Chlamydomonas reinhardtii Uncharacterized protein (CHLRE_16g680000v5)

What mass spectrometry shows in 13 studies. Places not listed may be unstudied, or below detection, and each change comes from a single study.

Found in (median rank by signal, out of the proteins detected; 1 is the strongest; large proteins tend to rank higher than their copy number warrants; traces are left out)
* cultured cells  rank 370 of 2600 (11 studies, middle half 290 to 390)

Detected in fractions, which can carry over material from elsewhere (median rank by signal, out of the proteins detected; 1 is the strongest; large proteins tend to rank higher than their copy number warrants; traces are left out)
* cultured cells, thylakoids  rank 290 of 2200 (1 study)
* cultured cells, membranes  rank 270 of 1800 (1 study)